Ly9 (T-lymphocyte surface antigen Ly-9) in Mus musculus

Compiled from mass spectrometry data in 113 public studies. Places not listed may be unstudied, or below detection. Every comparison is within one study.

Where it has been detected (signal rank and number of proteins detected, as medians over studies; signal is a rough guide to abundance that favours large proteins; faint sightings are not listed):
- activated B cells [rank 1200 of 7800 (2 studies, 1200 to 1300)]
- activated CD4+ T cells [rank 1100 of 4600 (2 studies, 990 to 1200)]
- γδT17 cells [rank 1300 of 6100 (1 study)]
- activated splenocytes [rank 1200 of 5000 (1 study)]
- Th17 cells [rank 1300 of 6000 (1 study)]
- B cells [rank 1500 of 6000 (3 studies, 850 to 1500)]
- lymph node T cells [rank 1600 of 7000 (1 study)]
- preosteoclasts [rank 1600 of 5600 (1 study)]
- CD4+ T cells [rank 1900 of 7100 (7 studies, 1400 to 3300)]
- bone marrow-derived macrophages [rank 1700 of 5100 (11 studies, middle half 1100 to 2100)]
- Th2 cells [rank 2000 of 7200 (2 studies, 1300 to 2800)]
- naive CD8+ T cells [rank 1700 of 4700 (2 studies, 1500 to 1900)]
- spleen B cells [rank 2000 of 5900 (2 studies, 1800 to 2300)]
- T cells [rank 2200 of 6800 (2 studies, 1800 to 2600)]
- T-cell blasts [rank 1800 of 4100 (1 study)]
- natural killer cells [rank 1900 of 4600 (1 study)]
- cytotoxic T cells [rank 2300 of 6600 (5 studies, 1400 to 2500)]
- bone marrow pro/pre-B cells [rank 1900 of 4200 (1 study)]
- bone marrow inflammatory monocytes [rank 2400 of 6700 (1 study)]
- CD8+ T cells [rank 2500 of 6600 (13 studies, middle half 2000 to 2800)]
- IMG microglial cells [rank 2700 of 7700 (2 studies, 2400 to 2900)]
- spleen [rank 2500 of 6100 (9 studies, middle half 1800 to 4100)]
- fetal liver HSPCs [rank 1800 of 3300 (1 study)]
- spleen T cells [rank 1900 of 3300 (1 study)]
- immortalized bone marrow-derived macrophages [rank 2200 of 4300 (4 studies, 1800 to 2700)]
- RAW264.7 cells [rank 2400 of 4900 (3 studies, 1000 to 2900)]
- cultured microglia [rank 2900 of 7000 (1 study)]
- bone marrow monocytes [rank 2400 of 4100 (1 study)]
- Hoxb8-derived macrophages [rank 2500 of 4300 (1 study)]
- splenic red pulp macrophages [rank 3000 of 6400 (1 study)]
- naive CD4+ T cells [rank 2400 of 3800 (3 studies, 1700 to 2600)]
- thymus [rank 3600 of 7800 (3 studies, 2300 to 4400)]
- immortalized macrophages [rank 2900 of 4900 (1 study)]
- marginal zone B cells [rank 2900 of 4900 (1 study)]
- splenic marginal zone B cells [rank 2900 of 4900 (1 study)]
- alveolar macrophages [rank 2700 of 4000 (1 study)]
- BV-2 cells [rank 3400 of 6100 (2 studies, 3300 to 3400)]
- AML cells [rank 3300 of 5600 (1 study)]
- blood progenitor cells [rank 4100 of 8300 (1 study)]
- liver-recruited macrophages [rank 3100 of 4600 (1 study)]
- blood myeloid cells [rank 3600 of 6000 (1 study)]
- BMA3.1A7 cells [rank 3800 of 5500 (1 study)]
- visceral adipose tissue [rank 5500 of 8700 (1 study)]
- gonadal white adipocytes [rank 5200 of 7600 (1 study)]
- spinal cord macrophages [rank 5500 of 8400 (1 study)]

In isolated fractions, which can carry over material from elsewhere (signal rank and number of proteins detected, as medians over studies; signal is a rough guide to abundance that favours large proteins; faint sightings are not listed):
- M1 myeloid leukemia cells, cell surface [rank 34 of 800 (1 study)]
- T-cell blasts, T-cell immunological synaptosomes [rank 110 of 3300 (1 study)]
- bone marrow-derived macrophages, phagosomes [rank 120 of 2100 (1 study)]
- T-cell blasts, exosomes [rank 150 of 3100 (1 study)]
- cytotoxic T cells, extracellular vesicles [rank 160 of 1100 (2 studies, 160 to 170)]
- induced regulatory T cells, cell surface [rank 250 of 2400 (1 study)]
- splenic dendritic cells, plasma membrane [rank 390 of 1400 (1 study)]

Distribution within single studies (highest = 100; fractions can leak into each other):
- spleen 100, thymus 35
- cultured microglia 100, BV-2 cells 8, microglia 1

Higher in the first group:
- LPS + IL-4 stimulation vs naive, in primary B cells from mouse lymph nodes, activated in culture: 1.6-fold (n=3)
- anti-CD40 (40 h) vs naive, in B cells purified from lymph nodes of adult C57BL/6 mice: 1.7-fold (n=3)
- anti-CD40 + IL-4 (40 h) vs naive, in B cells purified from lymph nodes of adult C57BL/6 mice: 1.7-fold (n=3)
- GATA-2 -77 enhancer mutant vs wild type, in FACS-sorted blood progenitor cells from mice: 1.7-fold (n=3)
- Compound 27 Elovl1 inhibitor (5 days) vs vehicle, in cytoplasmic fraction of bone marrow cells from INR leukemic mice co-cultured with bone marrow endothelial cells: 1.8-fold (n=3)
- Compound 27 Elovl1 inhibitor (7 days) vs vehicle, in membrane fraction of bone marrow cells from INR leukemic mice co-cultured with bone marrow endothelial cells: 2.1-fold (n=3)
- CD3/CD28 stimulation for 48 h vs not stimulated, Foxk1 knockout, in CD8+ T cells from wild-type mice: 1.8-fold (n=4)
- 8 weeks high-fat diet vs 8 weeks regular chow, in epididymal visceral white adipose tissue of mice: quantified only in HFD 8 wk (n=5)
- 4 weeks high-fat diet then 4 weeks chow vs 8 weeks regular chow, in epididymal visceral white adipose tissue of mice: quantified only in HFD then chow (n=5)
- LPS (24 h) vs untreated, in immortalized mouse macrophages (wild type): 1.8-fold (n=3)
- LPS (24 h) vs untreated, in MARCKS knockout cells, in immortalized mouse macrophages with CRISPR MARCKS knockout: 2.1-fold (n=3)
- Slc6a6 (TauT) knockout vs wild type, in Lin-negative leukemia stem cells sorted from spleens of leukemic mice: 2.7-fold (n=5)
- CDAHFD vs regular chow, in liver of mice: 3-fold (n=6)
- osmotic stress (sucrose 450 mosm/L, 24 h) vs control medium, both mock transfected, in mouse embryonic fibroblast (MEF) cells: 3.1-fold (n=5)
- osmotic stress (sucrose 450 mosm/L, 24 h) vs control medium, both Bpgm knockdown, in mouse embryonic fibroblast (MEF) cells: 4-fold (n=5)
- APP NL-G-F knock-in vs wild type, 12 months old, in CD11b-positive microglia isolated from cerebrum of mice: 2.4-fold (n=3)
- 24 h activation with anti-CD3/CD28 vs resting, young mice, in naive CD4+ T cells purified from spleens of mice: 1.7-fold (n=3)
- imiquimod with vehicle gel vs vehicle gel only, in back skin of adult mice: 1.7-fold (n=6)
- 4 weeks vs 1 week of age, in spleen of C57BL/6J mice: 2.6-fold (n=10)

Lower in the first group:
- TLR9 ligand added vs none, in wild-type B cells stimulated with anti-IgM and anti-CD40, in splenic CD23+ B cells from mice, purified and stimulated in vitro: 2-fold (n=4)
- TLR9 ligand added vs none, in Rock1 knockout B cells stimulated with anti-IgM and anti-CD40, in splenic CD23+ B cells from mice, purified and stimulated in vitro: 1.8-fold (n=4)
- Pam3CSK4 (100 ng/mL, 6 h) vs untreated, in immortalized bone-marrow-derived macrophages from mice: 5.7-fold (n=3)
- transfected Kdo2-lipid A (1 ng/mL, 24 h) vs untreated, in immortalized bone-marrow-derived macrophages from mice: 4.9-fold (n=3)
- Pam3CSK4 priming then transfected Kdo2-lipid A vs untreated, in immortalized bone-marrow-derived macrophages from mice: 5-fold (n=3)
- Pam3CSK4 priming then transfected lipid IVa vs untreated, in immortalized bone-marrow-derived macrophages from mice: 3.4-fold (n=3)
- IFN-γ and LPS (24 h) vs untreated, in mouse RAW264.7 macrophage cell line: 2.2-fold (n=3, technical repeats)
- high-fat diet vs control diet, in subcutaneous white adipose tissue of adult male C57BL/6 mice: 2.5-fold (n=6)
- cold (5 °C) vs thermoneutral (30 °C), 3 weeks, in subcutaneous white adipose tissue of male C57BL/6J mice: 2.4-fold (n=5)
- IL-1β and IL-23 (psoriatic) vs IL-7 alone (homeostatic), in in vitro-expanded IL-17-producing γδ T cells from mouse lymph nodes: 1.5-fold (n=12)

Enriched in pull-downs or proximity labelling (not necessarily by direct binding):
- CD5-OST pull-down vs wild-type control pull-down, not stimulated, in Strep-Tactin pull-downs from short-term expanded primary CD4+ T cells of mice: 5.2-fold (n=3)
- CD5-OST pull-down vs wild-type control pull-down, anti-CD3 and anti-CD4 stimulation for 30 s, in Strep-Tactin pull-downs from short-term expanded primary CD4+ T cells of mice: quantified only in CD5 30 s (n=3)
- CD5-OST pull-down vs wild-type control pull-down, anti-CD3 and anti-CD4 stimulation for 120 s, in Strep-Tactin pull-downs from short-term expanded primary CD4+ T cells of mice: 5.4-fold (n=3)
- lock-HRP conjugate vs unlinked lock and HRP mixture, on pMHC N4 probes, in streptavidin pull-downs of biotin-tagged proteins from OT-1 CD8+ T cells on DNA tension probe surfaces presenting pMHC N4: 3.4-fold (n=3)
- hydroxylamine-treated vs no-hydroxylamine control, untreated cells, in acyl-biotin exchange pull-downs from immortalized mouse bone marrow-derived macrophages: 26-fold (n=3)
- hydroxylamine-treated vs no-hydroxylamine control, LPS-stimulated cells, in acyl-biotin exchange pull-downs from immortalized mouse bone marrow-derived macrophages: 35-fold (n=3)
- CD5 pull-down from wild-type vs Cd5-knockout thymocytes, both pervanadate-treated, in anti-CD5 pull-downs from mouse thymocytes: 4.2-fold (n=8)

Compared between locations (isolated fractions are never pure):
- TIS vs parental cell lysate, in Mus musculus T-cell blasts: 86-fold higher (n=3)
- exosomes vs parental cell lysate, in Mus musculus T-cell blasts: 77-fold higher (n=3)
- TIS vs parental cell lysate, in Mus musculus T-cell blasts: 77-fold higher (n=3)
- exosomes vs parental cell lysate, in Mus musculus T-cell blasts: 27-fold higher (n=3)
- thymus vs spleen, in Mus musculus: 3.2-fold lower (n=3)